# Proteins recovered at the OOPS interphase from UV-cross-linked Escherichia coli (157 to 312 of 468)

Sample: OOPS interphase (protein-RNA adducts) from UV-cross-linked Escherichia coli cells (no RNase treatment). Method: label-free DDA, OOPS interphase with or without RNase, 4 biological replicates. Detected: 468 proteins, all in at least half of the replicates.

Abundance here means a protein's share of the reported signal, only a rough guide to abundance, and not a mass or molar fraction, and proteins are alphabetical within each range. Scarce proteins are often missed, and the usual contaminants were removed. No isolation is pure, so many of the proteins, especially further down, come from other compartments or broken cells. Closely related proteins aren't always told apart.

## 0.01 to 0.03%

| gene | known location |
| --- | --- |
| accC |  |
| arcA | cytoplasm |
| aroG |  |
| asd |  |
| atpD | cell inner membrane |
| bcp |  |
| clpA |  |
| clpX |  |
| crp |  |
| csrA | cytoplasm |
| cysS | cytoplasm |
| dapA | cytoplasm |
| darP | cytoplasm |
| eda | cytoplasm |
| entE | membrane |
| ettA | cytoplasm |
| exbB | cell inner membrane |
| fabA | cytoplasm |
| fabH | cytoplasm |
| ffh | cytoplasm |
| frr | cytoplasm |
| gadA |  |
| gadC | cell inner membrane |
| gcvP |  |
| gcvT |  |
| glgA |  |
| glmS | cytoplasm |
| glyQ | cytoplasm |
| gpmI |  |
| grcA |  |
| groES | cytoplasm |
| guaA |  |
| guaB |  |
| gyrB | cytoplasm |
| hemL | cytoplasm |
| hisB | cytoplasm |
| hisD |  |
| hns | cytoplasm and nucleoid |
| htpG | cytoplasm |
| katG1 |  |
| lpdA | cytoplasm |
| lysU | cytoplasm |
| mdh |  |
| nfuA |  |
| nuoG |  |
| osmE | cell inner membrane |
| otsA |  |
| pgl |  |
| pheS | cytoplasm |
| pmbA | cytoplasm |
| proA | cytoplasm |
| ptsG | cell inner membrane |
| purC |  |
| purD |  |
| purM | cytoplasm |
| pyrG |  |
| rapA |  |
| rhlB | cytoplasm |
| rlmE | cytoplasm |
| rlmI | cytoplasm |
| rluC |  |
| rplJ |  |
| rplL |  |
| rplS |  |
| rpmE |  |
| rpmF |  |
| rpsQ |  |
| rsgA | cytoplasm |
| rsmA | cytoplasm |
| rsmB | cytoplasm |
| rsmH | cytoplasm |
| secA | cell inner membrane and cytoplasm |
| secY | cell inner membrane |
| selA | cytoplasm |
| serC | cytoplasm |
| serS | cytoplasm |
| slyB | cell outer membrane |
| slyD | cytoplasm |
| speA | periplasm |
| sucA |  |
| talB | cytoplasm |
| thrS | cytoplasm |
| tilS | cytoplasm |
| tpiA | cytoplasm |
| tpx |  |
| trmB |  |
| trpB |  |
| trxA |  |
| yajQ |  |
| ybiS | periplasm |
| ychF |  |
| yeaG | cytoplasm |
| yebC | cytoplasm |
| yegP |  |
| ygfZ | cytoplasm |
| yibL |  |
| yihI |  |
| zwf |  |

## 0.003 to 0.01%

| symbol | known location |
| --- | --- |
| argG | cytoplasm |
| asnC |  |
| cpxR | cytoplasm |
| cspD | cytoplasm |
| cyoB | cell inner membrane |
| cysJ |  |
| cysN |  |
| dadA | cell inner membrane |
| efp | cytoplasm |
| era | cytoplasm and cell inner membrane |
| ftsZ | cytoplasm |
| glpK |  |
| grxB |  |
| gshA |  |
| hchA | cytoplasm |
| hisG | cytoplasm |
| hldD |  |
| hupA |  |
| ihfA |  |
| infA | cytoplasm |
| iscR |  |
| iscU |  |
| ivy | periplasm |
| lptD | cell outer membrane |
| lpxD |  |
| lrp |  |
| maeA |  |
| mepS | cell outer membrane |
| moaB |  |
| mug | cytoplasm |
| mukB | cytoplasm and nucleoid |
| murA | cytoplasm |
| murE | cytoplasm |
| nadE |  |
| ompR | cytoplasm |
| pepA |  |
| pheA | cytoplasm |
| ppk |  |
| proP | cell inner membrane |
| prs | cytoplasm |
| pyrC |  |
| recA | cytoplasm |
| rlmM | cytoplasm |
| rluD | cytoplasm |
| rluF |  |
| rplX |  |
| rpsO |  |
| rsmF | cytoplasm |
| sucC |  |
| sucD |  |
| sufS | cytoplasm |
| suhB | cytoplasm |
| tkrA | cytoplasm |
| ttcA | cytoplasm |
| yaaA |  |
| ybiT |  |
| ydhQ |  |
| yfiA |  |